# Protein content of human HaCaT keratinocytes in serum-free culture (1 to 303 of 3945)

HaCaT is a spontaneously immortalised human skin keratinocyte line that is widely used as a model of the epidermis. These cell pellets come from untreated monolayers: cells were washed, switched to serum-free medium and given only the vehicle used for the other treatments in the study. The study as a whole asks how the antimicrobial peptide human beta-defensin 2 protects keratinocyte layers against a Staphylococcus aureus protease.

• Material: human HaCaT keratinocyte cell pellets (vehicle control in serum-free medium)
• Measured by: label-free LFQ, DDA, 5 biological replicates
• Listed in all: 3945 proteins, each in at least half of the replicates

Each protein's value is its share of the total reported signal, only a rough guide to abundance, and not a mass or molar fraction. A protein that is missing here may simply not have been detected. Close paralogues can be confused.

gene_name	amount (%)
KRT5	4.9
AHNAK	3.1
KRT14	2.4
KRT13	2.1
PKM	1.7
ACTB	1.6
KRT6A	1.5
LMNA	1.5
ANXA2/ANXA2P2	1.3
KRT19	1.3
DSP	1.2
H4C1	1.1
KRT4	1.1
H2AC14/H2AC12/H2AC11/…	1
KRT8	1
EEF1A1/EEF1A1P5	0.91
H3C1/H3-5	0.91
MYH9	0.81
KRT7	0.76
ENO1	0.74
ANXA1	0.72
GAPDH	0.69
TUBB4B	0.69
HNRNPA2B1	0.65
HSP90AA1	0.62
HSPA1B/HSPA1A	0.58
KRT15	0.57
YWHAZ	0.56
PLEC	0.54
PPIA	0.53
H1-4	0.51
SERPINB5	0.51
H2BC12	0.5
HSPA8	0.5
ALDOA	0.49
HSPD1	0.48
TUBA1B	0.46
GSTP1	0.43
SFN	0.43
PGK1	0.42
IVL	0.42
FLNB	0.4
TPI1	0.4
KRT10	0.39
PRDX1	0.37
PDIA3	0.35
ACTN4	0.35
HSPA5	0.35
LDHA	0.35
HSPB1	0.35
JUP	0.34
ATP5F1A	0.34
TKT	0.33
PFN1	0.32
EEF2	0.32
HNRNPK	0.32
ATP5F1B	0.31
IQGAP1	0.3
FLNA	0.3
HSP90B1	0.29
YWHAE	0.29
ACTC1/ACTA1/ACTA2/…	0.26
H1-5	0.25
KRT17	0.24
NCL	0.24
NPM1	0.23
HSP90AB1	0.23
CA2	0.23
MSN	0.23
MDH2	0.22
HNRNPU	0.22
CFL1	0.22
SET	0.22
HNRNPM	0.21
CTNNA1	0.2
HMGB1/HMGB1P1	0.19
TPM4	0.19
PKP1	0.19
MYOF	0.19
PGAM1	0.19
TAGLN2	0.19
HNRNPA1/HNRNPA1L2	0.19
KRT18	0.18
PDLIM1	0.18
TXN	0.18
FASN	0.18
HSPA9	0.17
HNRNPC	0.17
TRIM29	0.17
TUFM	0.16
GLUD1/GLUD2	0.16
ITGB4	0.16
SLC25A5	0.16
PLS3	0.16
UBA1	0.16
VCP	0.16
SPRR1B	0.16
EIF4A1	0.15
LMNB1	0.15
S100A10	0.15
RPS4X	0.15
CTNND1	0.15
CLIC1	0.15
HSPE1	0.14
ILF3	0.14
RPS27A	0.14
SFPQ	0.14
TMSB4X	0.14
SPTAN1	0.14
ATP1A1	0.14
RPL10	0.14
STIP1	0.14
PCBP1	0.14
ACTN1	0.14
RPLP2	0.14
AHNAK2	0.14
NME2	0.13
XRCC6	0.13
MYL6	0.13
VCL	0.13
EIF5A/EIF5AL1/EIF5A2	0.13
CALM3/CALM2/CALM1	0.13
PPL	0.13
GOT2	0.13
CLTC	0.13
ASS1	0.12
P4HB	0.12
PHGDH	0.12
RPL6	0.12
RPSA	0.12
EZR	0.12
CCT3	0.12
PRDX6	0.12
TALDO1	0.12
HADHA	0.12
S100A11	0.12
RPS3	0.12
SERPINH1	0.12
RPL7A	0.12
RPS11	0.12
SPTBN1	0.12
NUMA1	0.11
CAVIN1	0.11
RPL3	0.11
RPL8	0.11
RPS7	0.11
RPL4	0.11
ADIRF	0.11
EEF1G	0.11
EEF1D	0.11
SYNCRIP	0.11
ITGA6	0.11
GDI2	0.11
DDX17	0.11
MYH14	0.1
RPS3A	0.1
S100A14	0.1
S100A2	0.1
NONO	0.1
PARK7	0.1
LASP1	0.1
CCT5	0.1
PRDX5	0.1
CAST	0.099
RPS12	0.099
CCT2	0.099
RNH1	0.099
TCP1	0.099
PKP3	0.098
DDX39B	0.098
PPIB	0.097
GPI	0.096
YWHAB	0.096
SLC3A2	0.096
PA2G4	0.096
S100A6	0.095
HSPA4	0.095
S100A16	0.095
RPL5	0.094
CAP1	0.094
SRSF3	0.093
TACSTD2	0.092
RPL7	0.092
PRKDC	0.092
LMNB2	0.091
RPL18	0.09
SOD1	0.09
EVPL	0.09
CCT8	0.09
HNRNPA3	0.089
YWHAQ	0.089
EPPK1	0.089
ANXA8	0.089
RPS8	0.088
CAPG	0.088
RPLP0/RPLP0P6	0.088
XRCC5	0.088
ACO2	0.087
GSN	0.087
TPM3	0.086
PPA1	0.086
HNRNPD	0.086
PGD	0.085
DYNC1H1	0.085
MIF	0.083
MACROH2A1	0.083
PARP1	0.082
RPS18	0.082
RACK1	0.081
CALR	0.081
CTSD	0.081
RPL13	0.081
RPS2	0.081
C1QBP	0.081
AHCY	0.081
RPLP1	0.081
CKMT1A	0.08
EPRS1	0.079
KTN1	0.079
RPL19	0.079
AGR2	0.078
RPS19	0.078
RPL10A	0.077
IDH1	0.077
MDH1	0.076
CCT6A	0.076
RPL12	0.076
PSME1	0.075
PTBP1	0.075
RAN	0.075
PYGL	0.074
KHSRP	0.074
RPS9	0.072
ANP32A	0.071
RPS6	0.071
HADHB	0.071
HDGF	0.07
TRIM28	0.07
MTHFD1	0.07
PYGB	0.069
HNRNPUL2	0.069
RPL32	0.069
RPL26	0.068
ANXA5	0.068
MVP	0.067
ACLY	0.067
SERPINB13	0.066
IMMT	0.066
HSPH1	0.066
CCT4	0.066
RPL9	0.066
MYL12A/MYL12B/MYL9	0.065
ANXA4	0.064
VDAC1	0.064
LGALS7	0.064
LRPPRC	0.064
TPR	0.063
DHX9	0.063
LIMA1	0.062
RPL23	0.062
CCT7	0.062
VDAC2	0.062
ETFA	0.062
CTSB	0.061
FH	0.061
PHB1	0.061
SERPINB2	0.061
ANXA11	0.061
RPS15A	0.061
CSTB	0.061
DBI	0.061
RPL14	0.06
RPS16	0.06
PPP2R1A	0.06
SEPTIN9	0.06
EIF2S3/EIF2S3B	0.059
ACADVL	0.059
FUBP1	0.059
COMT	0.059
EIF3A	0.059
PRDX2	0.059
FSCN1	0.059
EIF2S1	0.059
RPS5	0.058
H1-0	0.058
PCBP2	0.057
RPL17	0.056
RPL27A	0.056
CTTN	0.056
ACTR2	0.056
PABPC1/PABPC3	0.056
ETFB	0.056
HNRNPH1	0.056
CANX	0.056
RPS17	0.056
PDIA4	0.055
TUBB	0.055
RTCB	0.055
EIF4G1	0.054
RPS20	0.054
RPS21	0.054
ARHGDIA	0.054
UQCRC2	0.054

Keratins dominate the top of the list. Basal-type KRT5 and KRT14 rank highest among them, alongside simple-epithelial KRT8, KRT19 and KRT7, and the differentiation keratins KRT1, KRT10, KRT4 and KRT13. This mixture, together with involucrin, reflects the uncertain epidermal identity of HaCaT cells in submerged culture. Desmoplakin, AHNAK and plectin point to the well-developed junctional and cytoskeletal apparatus of these cells. Values are shares of total protein intensity, not absolute amounts. The five replicates are separate cultures of a single cell line, so they derive from one donor.